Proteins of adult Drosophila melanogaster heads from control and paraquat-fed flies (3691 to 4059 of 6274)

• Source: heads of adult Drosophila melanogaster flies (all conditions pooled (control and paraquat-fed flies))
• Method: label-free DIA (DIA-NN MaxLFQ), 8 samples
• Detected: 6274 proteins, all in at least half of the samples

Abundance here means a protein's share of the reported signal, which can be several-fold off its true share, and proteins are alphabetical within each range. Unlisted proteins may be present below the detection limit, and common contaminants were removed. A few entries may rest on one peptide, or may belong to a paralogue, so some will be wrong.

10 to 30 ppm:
gene	accession	name
abo	Q9VKM4	Abnormal oocyte
abs	Q9V3C0	ATP-dependent RNA helicase abstrakt
Acph-1	Q8I0P9	Acid phosphatase 1, isoform B
Adar	Q9NII1	Double-stranded RNA-specific editase Adar
Adck5	Q9VTG5	AarF domain containing kinase 5, isoform A
Adgf-A	Q9VVK5	Adenosine deaminase
AdipoR	Q9VCY8	Adiponectin receptor protein
Adk3	Q7JWW6	Adenosine kinase
AK-3	Q9VF23	Arginine kinase
AkhR	Q7KTL9	Adipokinetic hormone receptor, isoform C
Alg12	Q9VH78	Dol-P-Man:Man(7)GlcNAc(2)-PP-Dol alpha-1,6-mannosyltransferase
Alp4	Q24238	Alkaline phosphatase 4
alpha-Man-IIa	Q24451	Alpha-mannosidase 2
Alr	C0PVB3	Sulfhydryl oxidase
Ance-5	Q9W0Z1	Angiotensin-converting enzyme
anon-WO0118547.91	Q960E4	SD04973p
anon-WO0172774.52	Q9VTY5	RH33377p
APP-BP1	Q9VTE9	Nedd8-activating enzyme E1 regulatory subunit
ari-1	Q94981	E3 ubiquitin-protein ligase ariadne-1
Art4	Q9VH48	Probable histone-arginine methyltransferase CARMER
Ask1	Q9VDS9	Apoptotic signal-regulating kinase 1, isoform C
BcDNA:RE68569	Q8SYC3	RE68569p
beat-IV	A0A0B4KGP4	Beaten path IV, isoform B
beat-VI	Q9VAV8	Beat VI
Best1	A0A0B4K651	Bestrophin 1, isoform C
bez	Q961K6	GH19047p
bma	A0A6M3Q8Y2	Black match, isoform H
BORCS5	Q9VYT1	BLOC-1-related complex subunit 5
Bruce	A0A0B4KG50	BIR repeat containing ubiquitin-conjugating enzyme, isoform B
c-SPH64	Q8SXE1	RH69521p
c12.1	Q9V3B6	Protein CWC15 homolog
Ca-beta	M9PD84	Ca2+-channel-protein-beta-subunit, isoform L
Ca-Ma2d	Q8IP22	Ca[2+] channel Muscle-specific alpha2/delta subunit, isoform A
Cda5	Q9VPI3	Chitin deacetylase-like 5, isoform B
Cen	Q9VIK6	Centrocortin, isoform A
CenB1A	Q9VCQ6	Centaurin beta 1A
Cep104	Q9VIU5	GH24474p
CG10020	M9PC26	Uncharacterized protein, isoform E
CG10214	Q9VCI0	Probable oligoribonuclease
CG11583	Q9VZE6	Ribosome biogenesis protein BRX1 homolog
CG11955	Q95SR0	Aminopeptidase
CG11976	A0A0B4KGW3	Uncharacterized protein, isoform B
CG12096	Q9VYG1	26S proteasome non-ATPase regulatory subunit 5
cg12129	Q7JW66	LD21545p
CG17341	A0A1W5PXH3	Uncharacterized protein, isoform E
CG31145	A4VCL2	Extracellular serine/threonine protein CG31145
CG31879	Q7KTG0	LD45607p
CG3224	Q9W3Y0	Zinc finger protein 593 homolog
CG32590	Q8IR45	BLOC-1-related complex subunit 8 homolog
cg33288	Q7KTW3	HDC11342
cg4266	A8DYK5	Insulator su(Hw) mRNA adaptor, isoform B
CG4743	Q9VBN7	S-adenosylmethionine mitochondrial carrier protein homolog
CG4831	Q8IPA8	Uncharacterized protein, isoform E
CG5316	Q8MSG8	Aprataxin-like protein
CG5543	Q9W1J3	Gastrulation defective protein 1 homolog
CG6836	Q9VVV2	Organic solute transporter alpha-like protein
CG7137	Q7K2B0	Ribosomal RNA-processing protein 8
CG7860	Q9VXT7	Probable isoaspartyl peptidase/L-asparaginase CG7860
CG8202	Q9VHM2	VPS35 endosomal protein sorting factor-like
CG8654-RA	Q7K3M6	GH28654p
CG8745	Q9VU95	Alanine--glyoxylate aminotransferase 2-like
CG9416-PA	Q8MT48	FXNA-like protease
CG9951	Q9VVB4	Coiled-coil domain-containing protein 22 homolog
CHES-1-like	Q9W3Q5	Checkpoint suppressor 1-like, isoform A
Clbn	Q9VBX1	Ribosome quality control complex subunit NEMF homolog
cn	A1Z746	Kynurenine 3-monooxygenase
Cngl	M9NEI3	Cyclic nucleotide-gated ion channel-like, isoform E
Cog1	Q9VGC3	Conserved oligomeric Golgi complex subunit 1
Cog6	Q9V564	Conserved oligomeric Golgi complex subunit 6
Coq7	Q9W3W4	5-demethoxyubiquinone hydroxylase, mitochondrial
CoRest	Q59E36	REST corepressor
Cpes	O77475	Ceramide phosphoethanolamine synthase
CRIF	Q9VP13	39S ribosomal protein L59, mitochondrial
crq	Q27367	Protein croquemort
CT34848	Q9VZI4	Uncharacterized protein, isoform A
Ctr1B	Q9VHS6	Copper transporter
ctrip	Q9VN58	E3 ubiquitin-protein ligase TRIP12
Cul4	Q5BI50	Cullin 4, isoform A
CYLD	Q8IPC5	Cylindromatosis, isoform D
Cyp4s3	Q9VXY0	Probable cytochrome P450 4s3
Cyp6g2	Q9V675	Probable cytochrome P450 6g2
Cys	P23779	Cystatin-like protein
Dgp-1	Q0E931	Dgp-1, isoform A
DIP2	Q9W0S9	Disco-interacting protein 2
Dis3	Q9VC93	Dis3, isoform A
Dis3l2	Q8IRJ7	Dis3 like 3'-5' exoribonuclease 2, isoform C
dmCG14767	Q7KGU6	Lysosomal-associated transmembrane protein
Dmel\CG10011	Q9VAU5	ANK_REP_REGION domain-containing protein
Dmel\CG10211	Q9VJ80	LD42267p
Dmel\CG10657	Q9VTY1	LD40136p
Dmel\CG10898	Q9VGM4	LD28119p
Dmel\CG10916	Q7K1R6	LD46221p
Dmel\CG11127	Q7JRM5	GH12965p
Dmel\CG1143	Q9VZZ1	Uncharacterized protein, isoform A
Dmel\CG11710	Q9VRA1	Uncharacterized protein, isoform B
Dmel\CG11807	Q7K490	SD03973p
Dmel\CG12121	Q9W366	RE59932p
Dmel\CG12213	A8JQY2	Uncharacterized protein, isoform C
Dmel\CG1227	Q9VI84	non-specific serine/threonine protein kinase
Dmel\CG1271	Q9VZV9	ATP:glycerol 3-phosphotransferase 5
Dmel\CG13108	Q9VLE1	RH63449p
Dmel\CG13901	Q9W0M5	Protein DPCD
Dmel\CG14142	Q9VTG6	Ubiquitin carboxyl-terminal hydrolase MINDY
Dmel\CG14314	Q9VEB7	AT04491p
Dmel\CG14408	Q8IR46	LD13933p1
Dmel\CG14480	Q7JWU9	AT07420p
Dmel\CG14778	Q9W587	Protein sym1
Dmel\CG14982	Q9VZK7	Uncharacterized protein, isoform B
Dmel\CG1537	Q9VZ38	GH02938p
Dmel\CG16756	Q9W4C2	lysozyme
Dmel\CG16903	Q9W526	LD24704p
Dmel\CG17109	Q9VCR0	N-acyl-aliphatic-L-amino acid amidohydrolase
Dmel\CG17378	Q9VM87	RH29724p
Dmel\CG17660	Q9VQ34	GH17801p
Dmel\CG17883	Q9W5H8	RE60063p
Dmel\CG18304	M9PCE3	Uncharacterized protein, isoform D
Dmel\CG2641	Q9VI00	FI24305p1
Dmel\CG2931	Q9VND7	RNA-binding motif protein 42
Dmel\CG30373	A1Z7B8	GEO08456p1
Dmel\CG31635	M9PCB8	Uncharacterized protein, isoform C
Dmel\CG31637	Q9VMC3	LD35051p
Dmel\CG31689	M9PBX3	Uncharacterized protein, isoform H
Dmel\CG32085	Q9VTL8	FI04525p
Dmel\CG32196	Q8IQT0	Gamma-glutamylcyclotransferase
Dmel\CG3356	Q9W196	HECT-type E3 ubiquitin transferase
Dmel\CG3358	Q7JUN9	Deoxyribonuclease TATDN1
Dmel\CG34247	Q6IL43	GEO11093p1
Dmel\CG4041	Q9W4F8	LD42868p
Dmel\CG4133	Q9VPQ3	RE51073p
Dmel\CG42353	Q9VXJ7	GH03748p1
Dmel\CG4462	Q9VDS0	IP21853p
Dmel\CG4593	Q9W3T2	Coiled-coil domain-containing protein 25
Dmel\CG4822	Q9VPJ7	FI05267p
Dmel\CG5001	Q9VPY9	FI02090p
Dmel\CG5515	Q9VCB9	FI08802p
Dmel\CG5612	Q8SXF2	RH40246p
Dmel\CG5613	Q9VX51	Mannosyl-glycoprotein endo-beta-N-acetylglucosaminidase
Dmel\CG5913	Q9VBK9	Protein FAM98B
Dmel\CG5937	Q9W444	Uncharacterized protein, isoform C
Dmel\CG6024	A0A6J3SW69	Lost and found, isoform G
Dmel\CG6357	A1Z9I0	Cathepsin propeptide inhibitor domain-containing protein
Dmel\CG6686	Q95TU2	LD23187p
Dmel\CG6891	Q9VWQ7	Coactosin-like protein
Dmel\CG7191	Q9VLX6	HL01609p
Dmel\CG7453	Q9VWL3	Uncharacterized protein
Dmel\CG7800	Q9VHV3	FI02011p
Dmel\CG7878	Q7K4L8	RNA helicase
Dmel\CG8468	Q7K1L4	SD10469p
Dmel\CG8726	A1Z782	PX domain-containing protein kinase-like protein
Dmel\CG9018	Q9W039	Uncharacterized protein, isoform A
Dmel\CG9175	Q9VMH4	FI09914p
Dmel\CG9536	Q9VMD2	LD47671p
Dmel\CG9643	Q9VQJ8	Protein-lysine N-methyltransferase CG9643
Dmel\CG9684	Q9VHR5	Veneno
Dmel\CG9717	Q9I7H4	RE02508p
Dmtn	E1JJ71	Dementin, isoform H
Dm_3R:49681	A1A750	GEO11067p1
Doa	P49762	Serine/threonine-protein kinase Doa
dpr10	Q9VT83	Defective proboscis extension response 10, isoform A
E2f2	O77051	Transcription factor E2F2
ea	P13582	Serine protease ea
Efa6	E1JIT7	PH and SEC7 domain-containing protein
Elys	Q9VWE6	Protein ELYS homolog
EndoU	Q9VF14	Uridylate-specific endoribonuclease EndoU
Epp	Q9VCE9	Ecdysteroid-phosphate phosphatase
Ero1L	Q9V3A6	Ero1-like protein
Evi5	Q9VYY9	Ecotropic viral integration site 5 ortholog
FAM21	A1ZBW7	WASH complex subunit 2
Fatp3	Q8SXR7	Fatty acid transport protein 3, isoform A
Fbxl4	Q9VY46	F box and leucine-rich-repeat gene 4
Fibp	Q9VW45	Fibp, isoform K
flfl	Q9VFS5	Serine/threonine-protein phosphatase 4 regulatory subunit 3
Ggt-1	Q9VWT3	Gamma-glutamyl transpeptidase, isoform A
GH05741	Q9Y141	Carboxylic ester hydrolase
Gmd	Q9VMW9	GDP-mannose 4,6 dehydratase
Gmppa	Q8SXU3	Mannose-1-phosphate guanylyltransferase regulatory subunit alpha
Graf	X2JDY8	Rho GTPase-activating protein Graf
GstZ1	Q9VHD3	Probable maleylacetoacetate isomerase 1
Had2	Q5U1B0	Beta hydroxy acid dehydrogenase 2
Hf	Q9VIQ4	GH03980p
hiw	Q9NB71	E3 ubiquitin-protein ligase highwire
HP5	Q9VYY7	Heterochromatin protein 5, isoform B
HSP20	Q9VYT5	NudC domain-containing protein 1
Hsp67Ba	P05812	Heat shock protein 67B1
hyd	P51592	E3 ubiquitin-protein ligase hyd
Idgf5	Q8T0R7	Chitinase-like protein Idgf5
Idi	Q9VDC2	Isopentenyl-diphosphate Delta-isomerase
IP3K2	Q7KV26	Kinase
IPIP	Q9VMI6	Inositol phosphatase interacting protein, isoform A
Jhbp7	Q9VBV4	Juvenile hormone binding protein 7
Khk	Q9VW84	RE49431p
Klp68D	P46867	Kinesin-like protein Klp68D
Klp98A	Q9VB25	Kinesin-like protein Klp98A
kmr	A8JR01	Kramer, isoform I
l(2)05287	Q9VIG1	FI12406p
l(2)k01209	Q8MQK4	Uridine kinase
l(2)k05819	Q9VQZ1	Lethal (2) k05819, isoform A
l(2)k09848	Q7K4B2	LD47540p
l(3)04053	Q9VNR6	Lethal (3) 04053
Lcp65Ac	P92181	Cuticle protein DCP2
Liprin-gamma	A8DYM0	Liprin-gamma, isoform C
LP06294.5prime	Q9W3W9	LP17136p
LRP1	A0A0B4KFD1	LDL receptor protein 1, isoform F
Lsm12a	Q9VYR0	LSM12 homolog A
lsn	Q9VD72	Vacuolar-sorting protein SNF8
Lsp2	Q24388	Larval serum protein 2
Mad1	Q7KND8	FI09619p
mask	Q9VCA8	Ankyrin repeat and KH domain-containing protein mask
mat1	Q9VDC8	ATP synthase subunit C lysine N-methyltransferase
mbo	Q9GYU8	Nuclear pore complex protein Nup88
mcw	Q8T9G7	SD01558p
mfrn	Q9VAY3	Mitoferrin
MICU3	A0A0B4KHF1	Mitochondrial calcium uptake 3, isoform D
mip130	Q9W542	LD07342p
mip40	Q7K159	LD06557p
Mipp2	Q9W438	2,3-bisphosphoglycerate 3-phosphatase
MKP-4	Q9VWF4	Dual specificity protein phosphatase MPK-4
Mlf	Q9NKV0	Myeloid leukemia factor
Mob4	Q7K0E3	MOB kinase activator-like 4
modSP	Q9VER6	Modular serine protease
Mrp4	Q9VGM1	Multidrug resistance protein 4
mRpL13	Q9VJ38	Large ribosomal subunit protein uL13m
mRpL35	Q8MS27	Large ribosomal subunit protein bL35m
mRpL47	Q8T3V6	Large ribosomal subunit protein uL29m
mRpL49	Q9VYI3	Large ribosomal subunit protein mL49
mRpL52	Q7JWG9	Large ribosomal subunit protein mL52
mRpL53	A1Z9J6	Mitochondrial ribosomal protein L53
mRpS2	Q8MSS7	Mitochondrial ribosomal protein S2
mRRF2	Q9VCX4	Ribosome-releasing factor 2, mitochondrial
Mtr3	Q9VW53	FI01414p
Mtr4	Q9Y134	RNA helicase
mv	Q9W060	Lysosomal-trafficking regulator
Mybbp1A	Q9W5E4	Myb-binding protein 1A
na	A8JUW5	Narrow abdomen, isoform F
nAChRalpha2	P17644	Acetylcholine receptor subunit alpha-like 2
nAChRalpha5	A0A499GGQ3	Nicotinic acetylcholine receptor alpha5, isoform I
nAChRbeta3	Q9VPQ8	Nicotinic acetylcholine receptor beta 3 (Dbeta3) subunit
Naglu	Q9VLL5	Alpha-N-acetylglucosaminidase
naz	Q8SZ46	Nazgul, isoform A
Nbr	Q9VIF1	Exonuclease mut-7 homolog
Nct	Q9VC27	Nicastrin
nej	M9MS40	Histone acetyltransferase
Nhe2	B7YZY2	Sodium/hydrogen exchanger
ninaG	Q9VGP2	Neither inactivation nor afterpotential protein G
Nipped-B	Q7PLI2	Nipped-B protein
Nmdar2	Q9W581	NMDA receptor 2, isoform C
Nnp-1	Q9VJZ7	Ribosomal RNA processing protein 1 homolog
Non1	Q9V411	Nucleolar GTP-binding protein 1
Non3	Q9VEB3	Ribosome production factor 2 homolog
Ns1	Q8MT06	Guanine nucleotide-binding protein-like 3 homolog
Ntan1	Q7KIS4	N-terminal amidohydrolase 1, isoform C
ntc	Q8SX86	Protein nutcracker
NtR	Q9W288	NtR, isoform A
Nup153	Q9VXE6	Nuclear pore complex protein Nup153
Oatp30B	Q9VLB3	Organic anion transporting polypeptide 30B, isoform A
Octalpha2R	A0A0B4KHD0	Alpha2-adrenergic-like octopamine receptor, isoform B
opm	Q9VXY9	Opossum, isoform A
Orco	Q9VNB5	Odorant receptor coreceptor
orion	Q9W3M4	LD24308p
ORMDL	Q9VP04	ORM1-like protein
Pak	Q9VI13	Serine/threonine-protein kinase Pak
para	P35500	Sodium channel protein para
Patr-1	Q9VEN9	Protein associated with topo II related-1, isoform A
pds5	A1Z8S6	Precocious dissociation of sisters 5, isoform A
PDZ-GEF	Q9VMF3	Dizzy isoform AII
Pdzd8	Q9VYR9	LD34222p
Pex16	Q9VPB9	Peroxisomal membrane protein PEX16
Pgant7	Q8MV48	N-acetylgalactosaminyltransferase 7
PGAP5	Q9VLR9	Metallophosphoesterase 1 homolog
Phk-3	Q9W0X2	GEO07322p1
PI31	Q9V637	Proteasome inhibitor PI31 subunit
PIG-F	Q9VW21	Phosphatidylinositol glycan anchor biosynthesis class F
pigs	Q9W3Y4	GAS2-like protein pickled eggs
Pngl	Q7KRR5	Peptide-N(4)-(N-acetyl-beta-glucosaminyl)asparagine amidase
Polr1C	Q9VMX3	DNA-directed RNA polymerases I and III subunit RPAC1
Polr2G	Q9VFB5	DNA-directed RNA polymerase II subunit RPB7
PrBP	Q9VLJ0	Probable cGMP 3',5'-cyclic phosphodiesterase subunit delta
prc	Q9VTR6	Pericardin
Prosap	A1Z9K8	LD13733p
Prp5	Q9VXW2	RNA helicase
Ptpmeg	Q9W0R3	Tyrosine-protein phosphatase
puf	Q9VC56	Ubiquitin carboxyl-terminal hydrolase puf
Q9VS10	Q9VS10	MIP08469p
Rab21	Q7PLE9	Ras-related protein Rab-21
RabX5	Q9W0A7	Ras-related protein Rab-36
RAF2	Q9VV52	LD37257p
RapGAP1	A8DYW8	Rap GTPase activating protein 1, isoform H
raptor	Q9W437	Raptor, isoform B
Rbfox1	M9NFQ7	RNA-binding Fox protein 1, isoform H
Rel	Q94527	Nuclear factor NF-kappa-B p110 subunit
Rep	Q9V8W3	Rab proteins geranylgeranyltransferase component A
Rgk3	A0A076NAB7	Rad, Gem/Kir family member 3, isoform E
rgn	M9PFV8	Regeneration, isoform B
rictor	Q9VWJ6	FI03615p
RNaseX25	Q9VSC3	Ribonuclease X25
RPA2	Q9VIH1	CG9273 protein
RpL37A	Q9VMU4	Large ribosomal subunit protein eL43
Rrp5	Q9VC94	rRNA biogenesis protein RRP5
SA1	Q9VM62	LD34181p
scb	O44386	Integrin alpha-PS3
Scm	Q9VHA0	Polycomb protein Scm
scro	Q7PL95	Scarecrow, isoform A
SD09067p	Q9VB48	DUF2428 domain-containing protein
Secp43	Q8SXG7	tRNA selenocysteine 1-associated protein 1
sel	Q7JXF7	Protein seele
SerT	P51905	Sodium-dependent serotonin transporter
Sf3a2	Q9VU15	Splicing factor 3A subunit 2
Sgsh	Q9VE24	N-sulfoglucosamine sulfohydrolase
Slimp	Q95T19	Serine--tRNA synthetase-like protein Slimp
Slmap	Q9W5R5	Sarcolemmal membrane-associated protein
sloth1	Q9W3T5	Ubiquinol-cytochrome c reductase complex assembly factor 5
SMC1	Q9VCD8	Structural maintenance of chromosomes protein
SMC3	Q9VXE9	Structural maintenance of chromosomes protein
Smox	O96660	Mothers against decapentaplegic homolog
SmydA-8	O46040	SET domain-containing protein SmydA-8, isoform A
Snx21	Q9VQG1	LD12265p
Sos	P26675	Protein son of sevenless
spag	Q9V3E9	RNA polymerase II-associated protein 3
spartin	Q9VN45	Protein spartin
spas	Q8I0P1	Spastin
spir	Q9U1K1	Protein spire
Spn47C	Q7K508	GH18514p
Spt-I	Q6NR46	Serine palmitoyltransferase 1
Srrm234	A8JNI2	Serine-arginine repetitive matrix 2/3/4, isoform F
Srx	Q9VX10	Sulfiredoxin
stj	A0A0B4K866	Straightjacket, isoform C
Strump	Q9VUY8	WASH complex subunit homolog 5
stwl	Q9VUE5	LD17962p
Sxl	P19339	Protein sex-lethal
Sytbeta	Q9VUJ3	Synaptotagmin beta, isoform D
Syx16	Q9VR90	Syntaxin 16
Syx18	Q9VC58	Syntaxin-18
Syx4	Q7KVY7	Syntaxin-4
Syx5	Q24509	Syntaxin-5
Taf3	Q9V4D4	TBP-associated factor 3
Tango9	Q9VGF5	LP09696p
Tcs5	Q9VRJ6	Non-specific serine/threonine protein kinase
Tcs6	E1JIY8	L antigen family member 3
TfIIEbeta	O96881	Transcription initiation factor IIE subunit beta
tipE	P48613	Protein tipE
tko	P10735	Small ribosomal subunit protein uS12m
Tlk	B7Z126	Tousled-like kinase, isoform G
Tmem186	Q059A4	Transmembrane protein 186
Tmem63	Q6NP91	Mechanosensitive cation channel Tmem63
Top3beta	O96651	DNA topoisomerase 3-beta
Tpr2	Q9V3W1	Tetratricopeptide repeat protein 2
Traf6	Q9W3I9	GH01161p
Tre1	Q9NDM2	Protein trapped in endoderm-1
Trs20	Q9VUZ1	Probable trafficking protein particle complex subunit 2
TTLL12	Q7JVG6	LD38689p
tty	Q9U6L4	Protein tweety
Uba3	Q9V6U8	Nedd8-activating enzyme E1 catalytic subunit
Ube4A	Q9U4F8	Ubiquitin conjugation factor E4 A
Ufc1	Q7K1Z5	Ubiquitin-fold modifier-conjugating enzyme 1
Ugt317A1	Q9W228	RE07815p
Ulp1	Q9VWK5	GH15225p
vlc	Q7K1T1	LD44824p
Vti1a	Q9W0N6	LD27967p
wap	Q9VR53	DDB1- and CUL4-associated factor 7
Wdr33	Q9VNG2	LD24014p
wkd	Q9VGL8	TBC1 domain family member whacked
wtrw	Q9VHY7	HL04706p
Xport-A	Q9VDS3	Exit protein of rhodopsin and TRP A
yata	Q9VAH7	N-terminal kinase-like protein
yellow-d2	Q9W1R0	RH49821p
ZAP3	M9NGY4	ZAP3, isoform E
Zdhhc8	M9PH36	Zinc finger DHHC-type containing 8, isoform E
Zif	Q9VI24	LD25151p
Ziz	M9PCG3	Zizimin, isoform K